**Cefadroxil (8 µg/ml) versus no antibiotic in a blaCTX-M-15 knockout of an Escherichia coli ST131 clinical strain**

Escherichia coli CCUG 73778 is a multiresistant clinical ST131 isolate whose main defence against cephalosporins is the plasmid-borne extended-spectrum β-lactamase CTX-M-15. A clone lacking blaCTX-M-15 was made by homologous recombination; it becomes sensitive to most cephalosporins but still carries the OXA-1 and TEM-1 β-lactamases. The knockout was grown for 18 h in Mueller-Hinton broth with 8 µg/ml cefadroxil, a first-generation cephalosporin, or without antibiotic. Cefadroxil inhibits the penicillin-binding proteins that cross-link peptidoglycan.

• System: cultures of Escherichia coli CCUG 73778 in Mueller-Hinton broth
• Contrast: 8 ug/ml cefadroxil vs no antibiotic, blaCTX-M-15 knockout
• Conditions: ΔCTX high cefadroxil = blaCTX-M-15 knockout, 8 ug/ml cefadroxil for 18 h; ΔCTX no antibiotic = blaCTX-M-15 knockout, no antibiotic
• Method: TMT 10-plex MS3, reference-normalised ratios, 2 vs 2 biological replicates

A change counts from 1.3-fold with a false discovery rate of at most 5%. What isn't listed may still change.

Of 2271 proteins compared, 27 were higher and 35 lower in “ΔCTX high cefadroxil” than in “ΔCTX no antibiotic”.

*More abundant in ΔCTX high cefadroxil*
ESBL10787_00377 (hypothetical protein): 5.4×, 2/2 agree; ESBL10787_01526 (hypothetical protein): 3.7×, 2/2 agree; ESBL10787_01133 (Putative selenoprotein YdfZ): 2.8×, 2/2 agree; ESBL10787_05113 (Beta-lactamase OXA-1): 2.5×, 2/2 agree; ESBL10787_00413 (hypothetical protein): 2.3×, 2/2 agree; ESBL10787_03666 (Small heat shock protein IbpB): 2.2×, 2/2 agree; ESBL10787_01761 (Ribosome modulation factor): 2.1×, 2/2 agree; ESBL10787_02227 (Sec-independent protein translocase protein TatE): 2×, 2/2 agree; ESBL10787_04423 (Arabinose 5-phosphate isomerase KpsF): 2×, 2/2 agree; ESBL10787_04201 (ATP-dependent RNA helicase DeaD): 2×, 2/2 agree; ESBL10787_02045 (Moderate conductance mechanosensitive channel YbiO): 1.8×, 2/2 agree.
ESBL10787_02067 (Inner membrane protein YbhL): 1.8×, 2/2 agree; ESBL10787_01782 (hypothetical protein): 1.7×, 2/2 agree; ESBL10787_02710 (Quinoprotein glucose dehydrogenase): 1.6×, 2/2 agree; ESBL10787_05121 (hypothetical protein): 1.6×, 2/2 agree; ESBL10787_04819 (hypothetical protein): 1.6×, 2/2 agree; ESBL10787_02504 (NAD/NADP-dependent betaine aldehyde dehydrogenase): 1.6×, 2/2 agree; ESBL10787_02041 (DNA protection during starvation protein): 1.6×, 2/2 agree; ESBL10787_03844 (Glutamate decarboxylase alpha): 1.6×, 2/2 agree; ESBL10787_03196 (Proline/betaine transporter): 1.5×, 2/2 agree; ESBL10787_00931 (D-arabitol-phosphate dehydrogenase): 1.4×, 2/2 agree; ESBL10787_00401 (hypothetical protein): 1.4×, 2/2 agree.
ESBL10787_01169 (Glutamate decarboxylase beta): 1.4×, 2/2 agree; ESBL10787_01983 (Pyruvate dehydrogenase [ubiquinone]): 1.4×, 2/2 agree; ESBL10787_02637 (Peptidyl-tRNA hydrolase ArfB): 1.4×, 2/2 agree; ESBL10787_03004 (Glycine betaine transporter): 1.4×, 2/2 agree; ESBL10787_04361 (putative oxidoreductase YghA): 1.4×, 2/2 agree.

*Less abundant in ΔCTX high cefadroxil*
ESBL10787_00270 (HTH-type transcriptional regulator GltC): 2.1×, 2/2 agree; ESBL10787_04602 (Ornithine carbamoyltransferase): 1.8×, 2/2 agree; ESBL10787_04700 (putative glucarate transporter): 1.7×, 2/2 agree; ESBL10787_02254 (Carbon starvation protein A): 1.7×, 2/2 agree; ESBL10787_01329 (Bifunctional protein TrpGD): 1.7×, 2/2 agree; ESBL10787_03334 (Zinc resistance-associated protein): 1.7×, 2/2 agree; ESBL10787_04592 (Caffeine dehydrogenase subunit beta): 1.7×, 2/2 agree; ESBL10787_04601 (Diaminopropionate ammonia-lyase): 1.7×, 2/2 agree; ESBL10787_01328 (Anthranilate synthase component 1): 1.6×, 2/2 agree; ESBL10787_02884 (hypothetical protein): 1.6×, 2/2 agree; ESBL10787_00897 (Magnesium and cobalt efflux protein CorC): 1.6×, 2/2 agree; ESBL10787_01781 (hypothetical protein): 1.6×, 2/2 agree; ESBL10787_01808 (hypothetical protein): 1.6×, 2/2 agree; ESBL10787_03333 (Sensor protein ZraS): 1.6×, 2/2 agree; ESBL10787_05152 (hypothetical protein): 1.6×, 2/2 agree; ESBL10787_03812 (Kdo(2)-lipid A phosphoethanolamine 7''-transferase): 1.6×, 2/2 agree; ESBL10787_04599 (D-phenylhydantoinase): 1.5×, 2/2 agree; ESBL10787_01330 (Tryptophan biosynthesis protein TrpCF): 1.5×, 2/2 agree; ESBL10787_01332 (Tryptophan synthase alpha chain): 1.5×, 2/2 agree; ESBL10787_04591 (Putative xanthine dehydrogenase molybdenum-binding subunit XdhA): 1.5×, 2/2 agree; ESBL10787_00491 (Sensor histidine kinase YehU): 1.5×, 2/2 agree.
ESBL10787_01814 (hypothetical protein): 1.5×, 2/2 agree; ESBL10787_04606 (Putative xanthine dehydrogenase molybdenum-binding subunit XdhA): 1.5×, 2/2 agree; ESBL10787_04134 (Arginine repressor): 1.5×, 2/2 agree; ESBL10787_04593 (8-oxoguanine deaminase): 1.4×, 2/2 agree; ESBL10787_04598 (Carbamate kinase 1): 1.4×, 2/2 agree; ESBL10787_01331 (Tryptophan synthase beta chain): 1.4×, 2/2 agree; ESBL10787_01087 (HTH-type transcriptional repressor KstR2): 1.4×, 2/2 agree; ESBL10787_04600 (Acetylornithine deacetylase): 1.4×, 2/2 agree; ESBL10787_02384 (Nitrogen regulatory protein P-II 2): 1.4×, 2/2 agree; ESBL10787_00143 (putative oxidoreductase): 1.4×, 2/2 agree; ESBL10787_04589 (Guanine deaminase): 1.4×, 2/2 agree; ESBL10787_05064 (hypothetical protein): 1.4×, 2/2 agree; ESBL10787_02802 (L-carnitine CoA-transferase): 1.3×, 2/2 agree; ESBL10787_01508 (Alanine racemase, catabolic): 1.3×, 2/2 agree.

With the drug, stress proteins rise: the small heat shock protein IbpB, the starvation protein Dps, both glutamate decarboxylases and glycine betaine and proline/betaine transporters. OXA-1 β-lactamase is also higher. Proteins encoded in a purine catabolism cluster fall, including xanthine dehydrogenase subunits, guanine deaminase, 8-oxoguanine deaminase, ornithine carbamoyltransferase and carbamate kinase, and so do tryptophan biosynthesis enzymes.